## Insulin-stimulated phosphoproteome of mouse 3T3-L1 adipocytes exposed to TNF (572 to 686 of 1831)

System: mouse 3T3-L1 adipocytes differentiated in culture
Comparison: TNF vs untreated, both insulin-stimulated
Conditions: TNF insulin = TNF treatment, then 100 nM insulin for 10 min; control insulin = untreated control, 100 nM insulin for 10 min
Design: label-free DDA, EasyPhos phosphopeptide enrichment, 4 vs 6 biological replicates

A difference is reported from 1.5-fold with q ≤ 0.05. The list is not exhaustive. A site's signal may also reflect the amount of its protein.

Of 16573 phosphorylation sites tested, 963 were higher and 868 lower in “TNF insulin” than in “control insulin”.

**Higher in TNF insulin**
gene	residue	protein id	protein	factor	consistent replicates	q
Rtp4	S179 and/or S181	Q9ER80	Receptor-transporting protein 4	2.7×	4/4	0.0003
Fnbp1l	S501	Q8K012	Formin-binding protein 1-like	2.7×	4/4	0.0001
Obi1	S715	Q8K2Y0	ORC ubiquitin ligase 1	2.7×	4/4	0.001
Tns3	S1436	Q5SSZ5	Tensin-3	2.7×	4/4	0.03
Peak1	T692	Q69Z38	Inactive tyrosine-protein kinase PEAK1	2.7×	3/3	0.01
Pml	T527	Q60953	Protein PML	2.7×	4/4	0.01
Mcm3	T719	P25206	DNA replication licensing factor MCM3	2.7×	4/4	0.004
Fnbp1l	S295	Q8K012	Formin-binding protein 1-like	2.6×	4/4	0.001
Aff1	S132	O88573	AF4/FMR2 family member 1	2.6×	4/4	0.009
Nadk	S46	P58058	NAD kinase	2.6×	4/4	0.004
App	S441	P12023	Amyloid-beta precursor protein	2.6×	4/4	0.0007
Sash1	S241	P59808	SAM and SH3 domain-containing protein 1	2.6×	4/4	8e-05
Cdh11	S788	P55288	Cadherin-11	2.6×	4/4	0.0005
Plpp3	S19	Q99JY8	Phospholipid phosphatase 3	2.6×	4/4	0.0002
Filip1l	S1047	Q6P6L0	Filamin A-interacting protein 1-like	2.6×	4/4	0.001
Sash1	S487	P59808	SAM and SH3 domain-containing protein 1	2.6×	2/2	0.03
Tnks1bp1	S1241	P58871	182 kDa tankyrase-1-binding protein	2.6×	4/4	0.0002
Synm	S1087	Q70IV5	Synemin	2.6×	4/4	0.002
Marcksl1	T85	P28667	MARCKS-related protein	2.6×	4/4	0.0002
Rmdn3	S50	Q3UJU9	Regulator of microtubule dynamics protein 3	2.6×	4/4	0.0001
Rai14	S914	Q9EP71	Ankycorbin	2.6×	4/4	0.0001
Sash1	S831	P59808	SAM and SH3 domain-containing protein 1	2.6×	4/4	0.0001
Clip2	S295	Q9Z0H8	CAP-Gly domain-containing linker protein 2	2.6×	4/4	0.0001
Tacc1	S45	Q6Y685	Transforming acidic coiled-coil-containing protein 1	2.6×	3/3	0.01
Bcl9l	S984	Q67FY2	B-cell CLL/lymphoma 9-like protein	2.6×	4/4	0.01
Pkd2	S810	O35245	Polycystin-2	2.6×	4/4	0.0001
Dclk1	S337	Q9JLM8	Serine/threonine-protein kinase DCLK1	2.6×	4/4	5e-05
Frmd4a	S679	Q8BIE6	FERM domain-containing protein 4A	2.6×	4/4	0.005
Sh3kbp1	S274	Q8R550	SH3 domain-containing kinase-binding protein 1	2.6×	4/4	0.0001
Mcm2	S41	P97310	DNA replication licensing factor MCM2	2.6×	4/4	0.0003
Arid5b	S1002	Q8BM75	AT-rich interactive domain-containing protein 5B	2.6×	4/4	0.04
Chchd3	S58	Q9CRB9	MICOS complex subunit Mic19	2.5×	4/4	9e-05
Ppp1r18	S208	Q8BQ30	Phostensin	2.5×	4/4	0.0004
Pml	T541	Q60953	Protein PML	2.5×	4/4	0.02
Lig1	T77	P37913	DNA ligase 1	2.5×	4/4	0.001
Shroom4	S412	Q1W617	Protein Shroom4	2.5×	3/3	0.04
Sgce	S363	O70258	Epsilon-sarcoglycan	2.5×	4/4	0.03
Gng12	S10	Q9DAS9	Guanine nucleotide-binding protein G(I)/G(S)/G(O) subunit gamma-12	2.5×	4/4	0.005
Mcc	S469	E9PWI3	Mutated in colorectal cancers	2.5×	4/4	0.03
Slbp	S20 and/or S23	P97440	Histone RNA hairpin-binding protein	2.5×	4/4	0.002
Matr3	S9	Q8K310	Matrin-3	2.5×	4/4	0.002
Tnks1bp1	S1136	P58871	182 kDa tankyrase-1-binding protein	2.5×	4/4	0.0004
Zfp36l2	S438	P23949	mRNA decay activator protein ZFP36L2	2.5×	4/4	0.03
Nucks1	S181	Q80XU3	Nuclear ubiquitous casein and cyclin-dependent kinase substrate 1	2.5×	4/4	0.0002
Antxr1	S360	Q9CZ52	Anthrax toxin receptor 1	2.5×	4/4	0.003
Enah	S355	Q03173	Protein enabled homolog	2.5×	4/4	0.03
Traf2	S11	P39429	TNF receptor-associated factor 2	2.5×	4/4	0.02
Nolc1	T600	E9Q5C9	Nucleolar and coiled-body phosphoprotein 1	2.5×	4/4	0.003
Vim	S430	P20152	Vimentin	2.5×	4/4	0.02
Srrm2	S2262	Q8BTI8	Serine/arginine repetitive matrix protein 2	2.5×	2/2	0.02
Gigyf2	S650	Q6Y7W8	GRB10-interacting GYF protein 2	2.5×	3/3	0.05
Vcan	S2585	Q62059	Versican core protein	2.5×	4/4	0.005
Ralgapb	T723	Q8BQZ4	Ral GTPase-activating protein subunit beta	2.5×	4/4	0.03
Flna	S1084	Q8BTM8	Filamin-A	2.5×	4/4	0.0002
Palm	S124	Q9Z0P4	Paralemmin-1	2.5×	4/4	0.004
Casp8	S219	O89110	Caspase-8	2.4×	2/2	0.02
Efhd2	S74	Q9D8Y0	EF-hand domain-containing protein D2	2.4×	4/4	0.0001

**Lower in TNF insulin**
gene	site	accession	description	factor	consistent replicates	q
Irs2	Y970	P81122	Insulin receptor substrate 2	2.2×	4/4	0.05
Snx14	S766	Q8BHY8	Sorting nexin-14	2.2×	4/4	0.03
Slc25a4	S149	P48962	ADP/ATP translocase 1	2.2×	3/3	0.01
Fam13a	S322	Q8BGI4	Protein FAM13A	2.2×	4/4	0.002
Niban2	S650	Q8R1F1	Protein Niban 2	2.2×	4/4	0.02
Chd1	S1619	P40201	Chromodomain-helicase-DNA-binding protein 1	2.2×	4/4	0.002
Rfx1	T168	P48377	MHC class II regulatory factor RFX1	2.2×	2/2	0.02
Ncor2	Y1581	Q9WU42	Nuclear receptor corepressor 2	2.1×	4/4	0.003
Sik2	S358	Q8CFH6	Serine/threonine-protein kinase SIK2	2.1×	4/4	0.007
Rps6ka1	S369	P18653	Ribosomal protein S6 kinase alpha-1	2.1×	3/3	0.01
Srrm2	S1650	Q8BTI8	Serine/arginine repetitive matrix protein 2	2.1×	4/4	0.003
Aco2	S559	Q99KI0	Aconitate hydratase, mitochondrial	2.1×	4/4	0.02
Srrm1	S591 and/or T593	Q52KI8	Serine/arginine repetitive matrix protein 1	2.1×	4/4	0.003
Fam120c	S436	Q8C3F2	Constitutive coactivator of PPAR-gamma-like protein 2	2.1×	4/4	0.02
Srrm1	S731 and/or S733	Q52KI8	Serine/arginine repetitive matrix protein 1	2.1×	4/4	0.0003
Nfia	S303	Q02780	Nuclear factor 1 A-type	2.1×	4/4	0.0005
Stk11ip	S388	Q3TAA7	Serine/threonine-protein kinase 11-interacting protein	2.1×	4/4	0.04
Pde3b	S421	Q61409	cGMP-inhibited 3',5'-cyclic phosphodiesterase 3B	2.1×	4/4	0.0004
Pde3b	S536	Q61409	cGMP-inhibited 3',5'-cyclic phosphodiesterase 3B	2.1×	4/4	0.002
Dmtn	S28	Q9WV69	Dematin	2.1×	3/3	0.03
Rabgap1	S56	A2AWA9	Rab GTPase-activating protein 1	2.1×	2/2	0.05
Srrm1	S461 and/or S463	Q52KI8	Serine/arginine repetitive matrix protein 1	2.1×	4/4	0.03
Slc22a5	S548	Q9Z0E8	Organic cation/carnitine transporter 2	2.1×	2/2	0.03
Ndufs7	S39	Q9DC70	NADH dehydrogenase [ubiquinone] iron-sulfur protein 7, mitochondrial	2.1×	4/4	0.003
Igf1r	Y1163	Q60751	Insulin-like growth factor 1 receptor	2.1×	4/4	0.0007
Ralgapa2	S982	A3KGS3	Ral GTPase-activating protein subunit alpha-2	2.1×	4/4	0.02
Tnks1bp1	T1025	P58871	182 kDa tankyrase-1-binding protein	2.1×	4/4	0.003
Srrm2	S1844	Q8BTI8	Serine/arginine repetitive matrix protein 2	2.1×	3/3	0.03
Amfr	S542	Q9R049	E3 ubiquitin-protein ligase AMFR	2.1×	4/4	0.001
Agfg1	Y327	Q8K2K6	Arf-GAP domain and FG repeat-containing protein 1	2.1×	4/4	0.0003
Cmtm4	T208	Q8CJ61	CKLF-like MARVEL transmembrane domain-containing protein 4	2.1×	4/4	0.006
Srrm2	T1848	Q8BTI8	Serine/arginine repetitive matrix protein 2	2.1×	3/3	0.05
Srrm1	S391	Q52KI8	Serine/arginine repetitive matrix protein 1	2.1×	4/4	0.0003
Syne2	S4188	Q6ZWQ0	Nesprin-2	2.1×	2/2	0.03
Mindy1	S103	Q76LS9	Ubiquitin carboxyl-terminal hydrolase MINDY-1	2.1×	4/4	0.002
Arhgap24	S624	Q8C4V1	Rho GTPase-activating protein 24	2.1×	2/2	0.007
Pgam1	Y92	Q9DBJ1	Phosphoglycerate mutase 1	2.1×	4/4	0.003
Lpin1	S483	Q91ZP3	Phosphatidate phosphatase LPIN1	2.1×	4/4	0.007
Sh3bp4	S245	Q921I6	SH3 domain-binding protein 4	2.1×	4/4	0.003
Arhgap12	S444	Q8C0D4	Rho GTPase-activating protein 12	2.1×	3/3	0.04
Mpdz	S1444	Q8VBX6	Multiple PDZ domain protein	2.1×	4/4	0.01
Znf318	Y726	Q99PP2	Zinc finger protein 318	2.1×	4/4	0.04
Srcap	T587	A0A087WQ44	Snf2-related CREBBP activator protein	2.1×	4/4	0.005
Sgtb	S297	Q8VD33	Small glutamine-rich tetratricopeptide repeat-containing protein beta	2.1×	4/4	0.005
Ogfod1	S400	Q3U0K8	Prolyl 3-hydroxylase OGFOD1	2.1×	4/4	0.04
Ppp1r3d	S58	A2AJW4	Protein phosphatase 1 regulatory subunit	2.1×	4/4	0.002
Ppp1r3d	S54	A2AJW4	Protein phosphatase 1 regulatory subunit	2.1×	4/4	0.002
Tbx2	S360	Q60707	T-box transcription factor TBX2	2.1×	4/4	0.03
Grb10	T90	Q60760	Growth factor receptor-bound protein 10	2.1×	2/2	0.04
Znf423	S1062	Q80TS5	Zinc finger protein 423	2.1×	2/2	0.03
Rab3d	S10	P35276	Ras-related protein Rab-3D	2.1×	4/4	0.02
Cltc	Y430	Q68FD5	Clathrin heavy chain 1	2.1×	4/4	0.02
Vps72	S102	Q62481	Vacuolar protein sorting-associated protein 72 homolog	2.1×	2/2	0.05
Nrip1	S531	Q8CBD1	Nuclear receptor-interacting protein 1	2.1×	4/4	0.001
Pde3b	S474	Q61409	cGMP-inhibited 3',5'-cyclic phosphodiesterase 3B	2.1×	4/4	0.003
Tns1	S572	E9Q0S6	Tensin-1	2.1×	4/4	0.003
Mast3	S168	Q3U214	Microtubule-associated serine/threonine-protein kinase 3	2.1×	4/4	0.004
Pnpla6	S356	Q3TRM4	Patatin-like phospholipase domain-containing protein 6	2.1×	3/3	0.01